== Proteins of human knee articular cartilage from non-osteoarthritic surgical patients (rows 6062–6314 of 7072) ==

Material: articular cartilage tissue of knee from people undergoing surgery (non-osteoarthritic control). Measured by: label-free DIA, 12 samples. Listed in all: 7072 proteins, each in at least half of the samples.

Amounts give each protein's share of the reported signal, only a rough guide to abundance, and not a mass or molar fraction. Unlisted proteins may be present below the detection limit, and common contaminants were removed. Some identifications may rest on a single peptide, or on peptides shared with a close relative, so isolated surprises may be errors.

gene,description,amount (ppm),seen in
PGGHG,Protein-glucosylgalactosylhydroxylysine glucosidase,3.6,11/12
DNAAF10,Dynein axonemal assembly factor 10,3.6,10/12
CNST,Consortin,3.6,8/12
SEMA6D,Semaphorin-6D,3.6,7/12
ELN,Elastin,3.6,11/12
PTPN2,Tyrosine-protein phosphatase non-receptor type 2,3.6,11/12
C2orf76,UPF0538 protein C2orf76,3.6,9/12
TMEM254,Transmembrane protein 254,3.6,7/12
RUNX2,Runt-related transcription factor 2,3.6,10/12
PHF6,PHD finger protein 6,3.6,7/12
PIK3AP1,Phosphoinositide 3-kinase adapter protein 1,3.6,9/12
PAN2,PAN2-PAN3 deadenylation complex catalytic subunit PAN2,3.6,11/12
ERO1B,ERO1-like protein beta,3.6,8/12
VSIR,V-type immunoglobulin domain-containing suppressor of T-cell activation,3.6,10/12
RPE,Ribulose-phosphate 3-epimerase,3.6,12/12
CCDC102A,Coiled-coil domain-containing protein 102A,3.5,7/12
SMAD5,Mothers against decapentaplegic homolog 5,3.5,12/12
TIMM29,Mitochondrial import inner membrane translocase subunit Tim29,3.5,9/12
ANKRD40,Ankyrin repeat domain-containing protein 40,3.5,6/12
DCHS1,Protocadherin-16,3.5,12/12
NR2C2,Nuclear receptor subfamily 2 group C member 2,3.5,11/12
BAD,Bcl2-associated agonist of cell death,3.5,8/12
HACD4,Very-long-chain (3R)-3-hydroxyacyl-CoA dehydratase 4,3.5,9/12
TMEM128,Transmembrane protein 128,3.5,9/12
EP400,E1A-binding protein p400,3.5,9/12
PACS2,Phosphofurin acidic cluster sorting protein 2,3.5,12/12
POLR3D,DNA-directed RNA polymerase III subunit RPC4,3.5,8/12
AMPH,Amphiphysin,3.5,6/12
NEK1,Serine/threonine-protein kinase Nek1,3.5,9/12
ZMYM4,Zinc finger MYM-type protein 4,3.5,6/12
KIDINS220,Kinase D-interacting substrate of 220 kDa,3.5,10/12
PLXNA3,Plexin-A3,3.5,6/12
MRPL50,Large ribosomal subunit protein mL50,3.5,10/12
LILRB2,Leukocyte immunoglobulin-like receptor subfamily B member 2,3.5,11/12
PRRC2A,Protein PRRC2A,3.5,11/12
KLHL36,Kelch-like protein 36,3.5,8/12
DENND1A,DENN domain-containing protein 1A,3.5,8/12
EDC3,Enhancer of mRNA-decapping protein 3,3.5,9/12
CD33,Myeloid cell surface antigen CD33,3.5,9/12
FRYL,Protein furry homolog-like,3.5,12/12
ITPRIP,"Inositol 1,4,5-trisphosphate receptor-interacting protein",3.5,11/12
GPRC5A,Retinoic acid-induced protein 3,3.5,6/12
ALG14,UDP-N-acetylglucosamine transferase subunit ALG14,3.5,10/12
NT5DC2,5'-nucleotidase domain-containing protein 2,3.5,9/12
SUGP2,SURP and G-patch domain-containing protein 2,3.5,8/12
RIOX2,Ribosomal oxygenase 2,3.5,10/12
PBRM1,Protein polybromo-1,3.4,10/12
HSD11B1,11-beta-hydroxysteroid dehydrogenase 1,3.4,6/12
PAWR,PRKC apoptosis WT1 regulator protein,3.4,9/12
PCDH9,Protocadherin-9,3.4,10/12
LILRB1,Leukocyte immunoglobulin-like receptor subfamily B member 1,3.4,11/12
TOMM22,Mitochondrial import receptor subunit TOM22 homolog,3.4,10/12
NADK,NAD kinase,3.4,9/12
PORCN,Protein-serine O-palmitoleoyltransferase porcupine,3.4,6/12
PLEKHG5,Pleckstrin homology domain-containing family G member 5,3.4,10/12
IFT88,Intraflagellar transport protein 88 homolog,3.4,7/12
ATP7A,Copper-transporting ATPase 1,3.4,11/12
HAX1,HCLS1-associated protein X-1,3.4,10/12
BBS1,BBSome complex member BBS1,3.4,11/12
SUFU,Suppressor of fused homolog,3.4,10/12
CHRD,Chordin,3.4,12/12
WDR48,WD repeat-containing protein 48,3.4,12/12
SERPINI1,Neuroserpin,3.4,12/12
PGAP1,GPI inositol-deacylase,3.4,12/12
MTMR14,"Phosphatidylinositol-3,5-bisphosphate 3-phosphatase MTMR14",3.4,7/12
RBM42,RNA-binding protein 42,3.4,12/12
TRMT5,tRNA (guanine(37)-N(1))-methyltransferase,3.4,12/12
PDE1A,"Dual specificity calcium/calmodulin-dependent 3',5'-cyclic nucleotide phosphodiesterase 1A",3.4,9/12
URB2,Unhealthy ribosome biogenesis protein 2 homolog,3.4,7/12
PIGO,"GPI ethanolamine phosphate transferase 3, catalytic subunit",3.4,10/12
TMEM143,Transmembrane protein 143,3.4,8/12
MMP10,Stromelysin-2,3.4,6/12
ULK3,Serine/threonine-protein kinase ULK3,3.4,8/12
AAK1,AP2-associated protein kinase 1,3.3,12/12
UBTD1,Ubiquitin domain-containing protein 1,3.3,11/12
HDHD3,Haloacid dehalogenase-like hydrolase domain-containing protein 3,3.3,10/12
AQR,RNA helicase aquarius,3.3,12/12
PALS1,Protein PALS1,3.3,11/12
RAB28,Ras-related protein Rab-28,3.3,11/12
MECR,"Enoyl-[acyl-carrier-protein] reductase, mitochondrial",3.3,10/12
CNNM3,Metal transporter CNNM3,3.3,12/12
MCM7,DNA replication licensing factor MCM7,3.3,11/12
TRRAP,Transformation/transcription domain-associated protein,3.3,8/12
RIPK2,Receptor-interacting serine/threonine-protein kinase 2,3.3,6/12
ENSA,Alpha-endosulfine,3.3,12/12
BMPR1A,Bone morphogenetic protein receptor type-1A,3.3,8/12
BLOC1S5,Biogenesis of lysosome-related organelles complex 1 subunit 5,3.3,9/12
AFAP1L2,Actin filament-associated protein 1-like 2,3.3,10/12
TTC28,Tetratricopeptide repeat protein 28,3.3,10/12
NRDE2,Nuclear exosome regulator NRDE2,3.3,9/12
CRYBG1,Beta/gamma crystallin domain-containing protein 1,3.3,10/12
GGA3,ADP-ribosylation factor-binding protein GGA3,3.3,12/12
GALNT15,Polypeptide N-acetylgalactosaminyltransferase 15,3.3,8/12
CHD3,Chromodomain-helicase-DNA-binding protein 3,3.3,9/12
RBM5,RNA-binding protein 5,3.3,9/12
SLC7A1,High affinity cationic amino acid transporter 1,3.3,6/12
UTP20,Small subunit processome component 20 homolog,3.3,11/12
CCNYL1,Cyclin-Y-like protein 1,3.3,10/12
PEX14,Peroxisomal membrane protein PEX14,3.3,12/12
CASKIN2,Caskin-2,3.3,11/12
TCAF1,TRPM8 channel-associated factor 1,3.3,9/12
AGAP1,"Arf-GAP with GTPase, ANK repeat and PH domain-containing protein 1",3.3,8/12
PHAX,Phosphorylated adapter RNA export protein,3.3,9/12
LDB2,LIM domain-binding protein 2,3.3,9/12
GCC1,GRIP and coiled-coil domain-containing protein 1,3.3,9/12
MPDZ,Multiple PDZ domain protein,3.3,6/12
FCSK,L-fucose kinase,3.3,11/12
RABGAP1L,Rab GTPase-activating protein 1-like,3.3,12/12
UXS1,UDP-glucuronic acid decarboxylase 1,3.3,12/12
BMP2K,BMP-2-inducible protein kinase,3.3,10/12
GZMM,Granzyme M,3.3,7/12
BBS9,Protein PTHB1,3.3,9/12
PSME4,Proteasome activator complex subunit 4,3.2,10/12
TRPV2,Transient receptor potential cation channel subfamily V member 2,3.2,10/12
ACSM2B,"Acyl-coenzyme A synthetase ACSM2B, mitochondrial",3.2,8/12
ZNF143,Zinc finger protein 143,3.2,10/12
PXDC1,PX domain-containing protein 1,3.2,7/12
SCAF4,SR-related and CTD-associated factor 4,3.2,6/12
MTIF3,"Translation initiation factor IF-3, mitochondrial",3.2,8/12
TOM1L1,TOM1-like protein 1,3.2,9/12
MID1,E3 ubiquitin-protein ligase Midline-1,3.2,7/12
RCL1,RNA 3'-terminal phosphate cyclase-like protein,3.2,9/12
SLC15A4,Solute carrier family 15 member 4,3.2,10/12
EPHB2,Ephrin type-B receptor 2,3.2,6/12
RDH13,Retinol dehydrogenase 13,3.2,11/12
FGD2,"FYVE, RhoGEF and PH domain-containing protein 2",3.2,10/12
BRAT1,Integrator complex assembly factor BRAT1,3.2,10/12
MAP3K4,Mitogen-activated protein kinase kinase kinase 4,3.2,9/12
NFATC1,"Nuclear factor of activated T-cells, cytoplasmic 1",3.2,11/12
ARHGAP26,Rho GTPase-activating protein 26,3.2,7/12
C6orf120,UPF0669 protein C6orf120,3.2,12/12
RB1,Retinoblastoma-associated protein,3.2,9/12
TTC19,"Tetratricopeptide repeat protein 19, mitochondrial",3.2,6/12
TMED8,Protein TMED8,3.2,11/12
POLD1,DNA polymerase delta catalytic subunit,3.2,10/12
CHD1L,Chromodomain-helicase-DNA-binding protein 1-like,3.2,9/12
B4GALT7,"Beta-1,4-galactosyltransferase 7",3.2,11/12
BSDC1,BSD domain-containing protein 1,3.2,9/12
RPRD1A,Regulation of nuclear pre-mRNA domain-containing protein 1A,3.2,7/12
GZMH,Granzyme H,3.2,7/12
HSD17B7,3-keto-steroid reductase/17-beta-hydroxysteroid dehydrogenase 7,3.2,9/12
STARD13,StAR-related lipid transfer protein 13,3.1,11/12
MPHOSPH8,M-phase phosphoprotein 8,3.1,9/12
UTP11,Probable U3 small nucleolar RNA-associated protein 11,3.1,8/12
CCL19,C-C motif chemokine 19,3.1,6/12
ATP6AP2,Renin receptor,3.1,11/12
CIAO3,Cytosolic iron-sulfur assembly component 3,3.1,12/12
PLXNC1,Plexin-C1,3.1,6/12
KIT,Mast/stem cell growth factor receptor Kit,3.1,7/12
MOCS3,Adenylyltransferase and sulfurtransferase MOCS3,3.1,12/12
KALRN,Kalirin,3.1,12/12
ATF7,Cyclic AMP-dependent transcription factor ATF-7,3.1,11/12
SLC37A3,Sugar phosphate exchanger 3,3.1,9/12
TTC17,Tetratricopeptide repeat protein 17,3.1,10/12
ANAPC1,Anaphase-promoting complex subunit 1,3.1,11/12
PGS1,"CDP-diacylglycerol--glycerol-3-phosphate 3-phosphatidyltransferase, mitochondrial",3.1,11/12
PDE4DIP,Myomegalin,3.1,10/12
PSMG4,Proteasome assembly chaperone 4,3.1,6/12
SELENOS,Selenoprotein S,3.1,10/12
TBCC,Tubulin-specific chaperone C,3.1,10/12
SMDT1,"Essential MCU regulator, mitochondrial",3.1,7/12
ANKRD17,Ankyrin repeat domain-containing protein 17,3.1,8/12
IL17RA,Interleukin-17 receptor A,3,6/12
DOCK5,Dedicator of cytokinesis protein 5,3,11/12
POLB,DNA polymerase beta,3,10/12
POLR3C,DNA-directed RNA polymerase III subunit RPC3,3,8/12
PLEKHO1,Pleckstrin homology domain-containing family O member 1,3,7/12
NECTIN1,Nectin-1,3,12/12
RRP15,RRP15-like protein,3,10/12
WDR7,WD repeat-containing protein 7,3,11/12
DMXL2,DmX-like protein 2,3,9/12
HDAC4,Histone deacetylase 4,3,11/12
NOS3,Nitric oxide synthase 3,3,10/12
APBB2,Amyloid beta precursor protein binding family B member 2,3,11/12
DUS3L,tRNA-dihydrouridine(47) synthase [NAD(P)(+)]-like,3,10/12
SRCAP,Helicase SRCAP,3,10/12
IVNS1ABP,Influenza virus NS1A-binding protein,3,9/12
NTHL1,Endonuclease III-like protein 1,3,9/12
UCKL1,Uridine-cytidine kinase-like 1,3,9/12
CSGALNACT2,Chondroitin sulfate N-acetylgalactosaminyltransferase 2,3,10/12
HLTF,Helicase-like transcription factor,3,8/12
SAMD9L,Sterile alpha motif domain-containing protein 9-like,3,8/12
DVL2,Segment polarity protein dishevelled homolog DVL-2,3,9/12
CAMSAP2,Calmodulin-regulated spectrin-associated protein 2,3,11/12
ABL1,Tyrosine-protein kinase ABL1,3,7/12
HEMK2,Methyltransferase HEMK2,3,7/12
ABCC9,ATP-binding cassette sub-family C member 9,3,6/12
IPO8,Importin-8,2.9,11/12
GLE1,mRNA export factor GLE1,2.9,8/12
APBB1,Amyloid beta precursor protein binding family B member 1,2.9,9/12
ZC3H18,Zinc finger CCCH domain-containing protein 18,2.9,7/12
NIP7,60S ribosome subunit biogenesis protein NIP7 homolog,2.9,10/12
CAND2,Cullin-associated NEDD8-dissociated protein 2,2.9,11/12
C12orf57,Protein C10,2.9,12/12
PSEN1,Presenilin-1,2.9,8/12
HECTD4,Probable E3 ubiquitin-protein ligase HECTD4,2.9,9/12
PDCL3,Phosducin-like protein 3,2.9,11/12
TXNDC15,Thioredoxin domain-containing protein 15,2.9,11/12
NUP188,Nucleoporin NUP188,2.9,11/12
TFB2M,"Dimethyladenosine transferase 2, mitochondrial",2.9,6/12
AZI2,5-azacytidine-induced protein 2,2.9,8/12
TBL3,Transducin beta-like protein 3,2.9,11/12
DLC1,Rho GTPase-activating protein 7,2.9,10/12
XIAP,E3 ubiquitin-protein ligase XIAP,2.9,10/12
SOWAHC,Ankyrin repeat domain-containing protein SOWAHC,2.9,7/12
VARS2,"Valine--tRNA ligase, mitochondrial",2.9,7/12
RCBTB2,RCC1 and BTB domain-containing protein 2,2.9,9/12
CEBPZ,CCAAT/enhancer-binding protein zeta,2.9,7/12
ERCC3,General transcription and DNA repair factor IIH helicase/translocase subunit XPB,2.9,7/12
ARL5A,ADP-ribosylation factor-like protein 5A,2.9,11/12
IPO11,Importin-11,2.9,11/12
ADCK1,AarF domain-containing protein kinase 1,2.9,7/12
ZBED1,E3 SUMO-protein ligase ZBED1,2.9,8/12
ARHGAP5,Rho GTPase-activating protein 5,2.9,11/12
USP4,Ubiquitin carboxyl-terminal hydrolase 4,2.9,11/12
PTPN13,Tyrosine-protein phosphatase non-receptor type 13,2.9,12/12
CHLSN,Protein cholesin,2.9,12/12
COG4,Conserved oligomeric Golgi complex subunit 4,2.9,12/12
SNX14,Sorting nexin-14,2.9,8/12
SMIM1,Small integral membrane protein 1,2.9,10/12
STK11IP,Serine/threonine-protein kinase 11-interacting protein,2.9,11/12
STK17B,Serine/threonine-protein kinase 17B,2.9,10/12
MYO9A,Unconventional myosin-IXa,2.9,9/12
IGSF3,Immunoglobulin superfamily member 3,2.9,8/12
ARHGAP28,Rho GTPase-activating protein 28,2.9,6/12
CHST2,Carbohydrate sulfotransferase 2,2.9,6/12
RRP8,Ribosomal RNA-processing protein 8,2.9,9/12
NDUFAF1,"Complex I intermediate-associated protein 30, mitochondrial",2.9,8/12
BCAR1,Breast cancer anti-estrogen resistance protein 1,2.9,10/12
VPS13D,Intermembrane lipid transfer protein VPS13D,2.9,9/12
DHX40,Probable ATP-dependent RNA helicase DHX40,2.9,7/12
DCAF1,DDB1- and CUL4-associated factor 1,2.8,11/12
NSMCE3,Non-structural maintenance of chromosomes element 3 homolog,2.8,8/12
PHKA1,"Phosphorylase b kinase regulatory subunit alpha, skeletal muscle isoform",2.8,11/12
NRBF2,Nuclear receptor-binding factor 2,2.8,9/12
CYTH1,Cytohesin-1,2.8,7/12
DYNC2H1,Cytoplasmic dynein 2 heavy chain 1,2.8,11/12
TRAPPC13,Trafficking protein particle complex subunit 13,2.8,6/12
FGD4,"FYVE, RhoGEF and PH domain-containing protein 4",2.8,8/12
RCC1L,RCC1-like G exchanging factor-like protein,2.8,11/12
CDKAL1,Threonylcarbamoyladenosine tRNA methylthiotransferase,2.8,8/12
ZCCHC3,Zinc finger CCHC domain-containing protein 3,2.8,8/12
DNAJA4,DnaJ homolog subfamily A member 4,2.8,12/12
IRF2BPL,Probable E3 ubiquitin-protein ligase IRF2BPL,2.8,12/12
YME1L1,ATP-dependent zinc metalloprotease YME1L1,2.8,12/12
TRIM13,E3 ubiquitin-protein ligase TRIM13,2.8,9/12
NEFL,Neurofilament light polypeptide,2.8,6/12
PHF1,PHD finger protein 1,2.8,10/12
MUC1,Mucin-1,2.8,9/12
TMEM223,Transmembrane protein 223,2.8,9/12
VEZF1,Vascular endothelial zinc finger 1,2.8,9/12
IRF9,Interferon regulatory factor 9,2.8,9/12
CCDC194,Coiled-coil domain-containing protein 194,2.8,11/12